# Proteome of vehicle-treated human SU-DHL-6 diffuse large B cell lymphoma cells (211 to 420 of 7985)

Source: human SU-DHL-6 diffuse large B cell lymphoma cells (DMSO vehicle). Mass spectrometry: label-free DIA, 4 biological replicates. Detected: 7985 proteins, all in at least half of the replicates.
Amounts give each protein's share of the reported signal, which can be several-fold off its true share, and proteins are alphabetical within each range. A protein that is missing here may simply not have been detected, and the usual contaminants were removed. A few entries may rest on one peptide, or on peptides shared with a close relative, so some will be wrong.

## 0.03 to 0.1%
* ATP-citrate synthase (ACLY)
* Alpha-actinin-1 (ACTN1)
* Alpha-actinin-4 (ACTN4)
* Actin-related protein 2 (ACTR2)
* Aldo-keto reductase family 1 member B1 (AKR1B1)
* THO complex subunit 4 (ALYREF)
* Acidic leucine-rich nuclear phosphoprotein 32 family member A (ANP32A)
* Annexin A5 (ANXA5)
* ADP-ribosylation factor 5 (ARF5)
* Rho GDP-dissociation inhibitor 1 (ARHGDIA)
* Probable bifunctional dTTP/UTP pyrophosphatase/methyltransferase protein (ASMTL)
* Sodium/potassium-transporting ATPase subunit alpha-1 (ATP1A1)
* Sodium/potassium-transporting ATPase subunit beta-3 (ATP1B3)
* ATP synthase F(1) complex subunit alpha, mitochondrial (ATP5F1A)
* ATP synthase F(1) complex subunit beta, mitochondrial (ATP5F1B)
* 3'(2'),5'-bisphosphate nucleotidase 1 (BPNT1)
* eIF5-mimic protein 2 (BZW1)
* eIF5-mimic protein 1 (BZW2)
* Splicing factor C9orf78 (C9orf78)
* Calcyclin-binding protein (CACYBP)
* Chromobox protein homolog 3 (CBX3)
* T-complex protein 1 subunit gamma (CCT3)
* T-complex protein 1 subunit epsilon (CCT5)
* HLA class II histocompatibility antigen gamma chain (CD74)
* Hsp90 co-chaperone Cdc37 (CDC37)
* Chloride intracellular channel protein 1 (CLIC1)
* Coatomer subunit beta' (COPB2)
* Coronin-1C (CORO1C)
* Cytokine receptor-like factor 3 (CRLF3)
* Citrate synthase, mitochondrial (CS)
* Nucleolar RNA helicase 2 (DDX21)
* ATP-dependent RNA helicase DDX39A (DDX39A)
* ATP-dependent RNA helicase DDX3X (DDX3X)
* ATP-dependent RNA helicase A (DHX9)
* Death-inducer obliterator 1 (DIDO1)
* Cytoplasmic dynein 1 heavy chain 1 (DYNC1H1)
* 3-beta-hydroxysteroid-Delta(8),Delta(7)-isomerase (EBP)
* Delta(3,5)-Delta(2,4)-dienoyl-CoA isomerase, mitochondrial (ECH1)
* Elongation factor 1-beta (EEF1B2)
* Elongation factor 1-delta (EEF1D)
* Eukaryotic translation initiation factor 2 subunit 3 (EIF2S3)
* Eukaryotic translation initiation factor 3 subunit F (EIF3F)
* Eukaryotic translation initiation factor 3 subunit I (EIF3I)
* Eukaryotic translation initiation factor 3 subunit L (EIF3L)
* Eukaryotic initiation factor 4A-II (EIF4A2)
* ELAV-like protein 1 (ELAVL1)
* Electron transfer flavoprotein subunit beta (ETFB)
* Fatty acid-binding protein 5 (FABP5)
* Ubiquitin-like FUBI-ribosomal protein eS30 fusion protein (FAU)
* rRNA 2'-O-methyltransferase fibrillarin (FBL)
* Far upstream element-binding protein 1 (FUBP1)
* Ras GTPase-activating protein-binding protein 1 (G3BP1)
* GMP synthase [glutamine-hydrolyzing] (GMPS)
* Guanine nucleotide-binding protein G(I)/G(S)/G(T) subunit beta-1 (GNB1)
* Aspartate aminotransferase, mitochondrial (GOT2)
* Glucose-6-phosphate isomerase (GPI)
* Eukaryotic peptide chain release factor GTP-binding subunit ERF3A (GSPT1)
* Glutathione synthetase (GSS)
* Glutathione S-transferase omega-1 (GSTO1)
* Histone H2B type 3-B (H2BC26)
* Histidine--tRNA ligase, cytoplasmic (HARS1)
* Hematopoietic lineage cell-specific protein (HCLS1)
* Histone deacetylase 1 (HDAC1)
* Hepatoma-derived growth factor (HDGF)
* HLA class I histocompatibility antigen, B alpha chain (HLA-B)
* HLA class I histocompatibility antigen, C alpha chain (HLA-C)
* HLA class II histocompatibility antigen, DP alpha 1 chain (HLA-DPA1)
* HLA class II histocompatibility antigen, DP beta 1 chain (HLA-DPB1)
* HLA class II histocompatibility antigen, DRB1 beta chain (HLA-DRB1)
* High mobility group protein HMG-I/HMG-Y (HMGA1)
* Non-histone chromosomal protein HMG-14 (HMGN1)
* Heterogeneous nuclear ribonucleoprotein F (HNRNPF)
* Putative heat shock protein HSP 90-beta 2 (HSP90AB2P)
* Putative heat shock protein HSP 90-beta 4 (HSP90AB4P)
* Heat shock 70 kDa protein 1A (HSPA1A/HSPA1B)
* Heat shock 70 kDa protein 4 (HSPA4)
* Zinc finger protein Helios (IKZF2)
* Interleukin enhancer-binding factor 3 (ILF3)
* Inosine-5'-monophosphate dehydrogenase 2 (IMPDH2)
* Importin-5 (IPO5)
* Integrin beta-2 (ITGB2)
* KH domain-containing, RNA-binding, signal transduction-associated protein 1 (KHDRBS1)
* Far upstream element-binding protein 2 (KHSRP)
* La-related protein 1 (LARP1)
* Prelamin-A/C (LMNA)
* Lamin-B2 (LMNB2)
* Tyrosine-protein kinase Lyn (LYN)
* Core histone macro-H2A.1 (MACROH2A1)
* Microtubule-associated protein RP/EB family member 1 (MAPRE1)
* MARCKS-related protein (MARCKSL1)
* S-adenosylmethionine synthase isoform type-2 (MAT2A)
* Matrin-3 (MATR3)
* DNA replication licensing factor MCM2 (MCM2)
* DNA replication licensing factor MCM3 (MCM3)
* DNA replication licensing factor MCM4 (MCM4)
* DNA replication licensing factor MCM5 (MCM5)
* DNA replication licensing factor MCM6 (MCM6)
* Malate dehydrogenase, cytoplasmic (MDH1)
* Macrophage migration inhibitory factor (MIF)
* C-1-tetrahydrofolate synthase, cytoplasmic (MTHFD1)
* Monofunctional C1-tetrahydrofolate synthase, mitochondrial (MTHFD1L)
* Myosin regulatory light chain 12A (MYL12A/MYL12B)
* Myosin light polypeptide 6 (MYL6)
* Myosin light chain 6B (MYL6B)
* Nascent polypeptide-associated complex subunit alpha, muscle-specific form (NACA)
* Nucleosome assembly protein 1-like 1 (NAP1L1)
* Nucleolar and coiled-body phosphoprotein 1 (NOLC1)
* Nuclear migration protein nudC (NUDC)
* Cleavage and polyadenylation specificity factor subunit 5 (NUDT21)
* Protein disulfide-isomerase (P4HB)
* Polyadenylate-binding protein 1 (PABPC1)
* Polyadenylate-binding protein 4 (PABPC4)
* Parkinson disease protein 7 (PARK7)
* Poly(rC)-binding protein 1 (PCBP1)
* Prohibitin 1 (PHB1)
* Prohibitin-2 (PHB2)
* D-3-phosphoglycerate dehydrogenase (PHGDH)
* Perilipin-3 (PLIN3)
* Purine nucleoside phosphorylase (PNP)
* Peptidyl-prolyl cis-trans isomerase A-like 4A (PPIAL4A)
* Serine/threonine-protein phosphatase PP1-alpha catalytic subunit (PPP1CA)
* Serine/threonine-protein phosphatase 2A catalytic subunit alpha isoform (PPP2CA)
* Thioredoxin-dependent peroxide reductase, mitochondrial (PRDX3)
* Peroxiredoxin-4 (PRDX4)
* Peroxiredoxin-6 (PRDX6)
* Prolyl endopeptidase (PREP)
* Pre-mRNA-processing factor 19 (PRPF19)
* Phosphoserine aminotransferase (PSAT1)
* Proteasome subunit alpha type-2 (PSMA2)
* Proteasome subunit alpha type-3 (PSMA3)
* Proteasome subunit alpha type-4 (PSMA4)
* Proteasome subunit alpha type-5 (PSMA5)
* Proteasome subunit alpha type-6 (PSMA6)
* Proteasome subunit beta type-1 (PSMB1)
* 26S proteasome regulatory subunit 4 (PSMC1)
* 26S proteasome non-ATPase regulatory subunit 2 (PSMD2)
* Proteasome activator complex subunit 2 (PSME2)
* Ras-related protein Rab-11B (RAB11B)
* Ras-related protein Rab-15 (RAB15)
* Ras-related protein Rab-1A (RAB1A)
* Ras-related protein Rab-1B (RAB1B)
* Ras-related protein Rab-7a (RAB7A)
* Rab GTPase-activating protein 1 (RABGAP1)
* Ras-related C3 botulinum toxin substrate 2 (RAC2)
* RNA-binding protein Raly (RALY)
* Ras-related protein Rap-1A (RAP1A)
* Histone-binding protein RBBP4 (RBBP4)
* RNA-binding protein 14 (RBM14)
* RNA-binding protein 8A (RBM8A)
* Protein RCC2 (RCC2)
* CapZ-interacting protein (RCSD1)
* Transforming protein RhoA (RHOA)
* Replication protein A 70 kDa DNA-binding subunit (RPA1)
* Replication protein A 32 kDa subunit (RPA2)
* Large ribosomal subunit protein eL22 (RPL22)
* Large ribosomal subunit protein uL23 (RPL23A)
* Large ribosomal subunit protein eL24 (RPL24)
* Large ribosomal subunit protein uL24 (RPL26)
* Large ribosomal subunit protein eL32 (RPL32)
* Large ribosomal subunit protein eL36 (RPL36)
* Large ribosomal subunit protein eL42 (RPL36A)
* Large ribosomal subunit protein eL43 (RPL37A)
* Large ribosomal subunit protein eL39 (RPL39/RPL39P5)
* Dolichyl-diphosphooligosaccharide--protein glycosyltransferase subunit 1 (RPN1)
* Small ribosomal subunit protein uS19 (RPS15)
* Small ribosomal subunit protein eS21 (RPS21)
* Small ribosomal subunit protein eS24 (RPS24)
* Small ribosomal subunit protein eS27 (RPS27)
* Small ribosomal subunit protein eS28 (RPS28)
* Small ribosomal subunit protein eS8 (RPS8)
* Histone deacetylase complex subunit SAP18 (SAP18)
* SH3 domain-binding glutamic acid-rich-like protein 3 (SH3BGRL3)
* U1 small nuclear ribonucleoprotein A (SNRPA)
* Small nuclear ribonucleoprotein-associated proteins B and B' (SNRPB)
* Small nuclear ribonucleoprotein Sm D1 (SNRPD1)
* Small nuclear ribonucleoprotein Sm D3 (SNRPD3)
* Spectrin alpha chain, non-erythrocytic 1 (SPTAN1)
* Spectrin beta chain, non-erythrocytic 1 (SPTBN1)
* Signal recognition particle 14 kDa protein (SRP14)
* Serrate RNA effector molecule homolog (SRRT)
* Serine/arginine-rich splicing factor 1 (SRSF1)
* Serine/arginine-rich splicing factor 4 (SRSF4)
* Serine/arginine-rich splicing factor 6 (SRSF6)
* Serine/arginine-rich splicing factor 7 (SRSF7)
* Small ubiquitin-related modifier 3 (SUMO3)
* FACT complex subunit SPT16 (SUPT16H)
* Heterogeneous nuclear ribonucleoprotein Q (SYNCRIP)
* Transgelin-2 (TAGLN2)
* Transferrin receptor protein 1 (TFRC)
* Thyroid hormone receptor-associated protein 3 (THRAP3)
* Voltage-gated monoatomic cation channel TMEM109 (TMEM109)
* Lamina-associated polypeptide 2, isoforms beta/gamma (TMPO)
* DNA topoisomerase 2-beta (TOP2B)
* Tropomyosin alpha-3 chain (TPM3)
* Heat shock protein 75 kDa, mitochondrial (TRAP1)
* E3 ubiquitin/ISG15 ligase TRIM25 (TRIM25)
* Transcription intermediary factor 1-beta (TRIM28)
* Tubulin beta-4B chain (TUBB4B)
* Thymidylate synthase (TYMS)
* Splicing factor U2AF 65 kDa subunit (U2AF2)
* Ubiquitin-like modifier-activating enzyme 1 (UBA1)
* SUMO-conjugating enzyme UBC9 (UBE2I)
* Ubiquitin-conjugating enzyme E2 L3 (UBE2L3)
* Ubiquitin-conjugating enzyme E2 N (UBE2N)
* Transitional endoplasmic reticulum ATPase (VCP)
* Non-selective voltage-gated ion channel VDAC2 (VDAC2)
* WD repeat-containing protein 1 (WDR1)
* Y-box-binding protein 3 (YBX3)
* 14-3-3 protein eta (YWHAH)
* 14-3-3 protein theta (YWHAQ)